smg1 – Small nuclear ribonucleoprotein G in Schizosaccharomyces pombe

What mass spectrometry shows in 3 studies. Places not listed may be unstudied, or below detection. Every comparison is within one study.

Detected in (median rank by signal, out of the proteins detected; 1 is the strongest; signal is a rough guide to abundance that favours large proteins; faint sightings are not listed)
  cultured cells; rank 2400 of 3600 (1 study)

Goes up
  culture medium of Schizosaccharomyces pombe cells grown in defined synthetic medium for 12 h; phosphate starvation for 12 h vs phosphate-replete medium: 1.6x (n=3)

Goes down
  Schizosaccharomyces pombe whole-cell lysates; phosphate-free medium for 12 h vs before starvation: 1.3x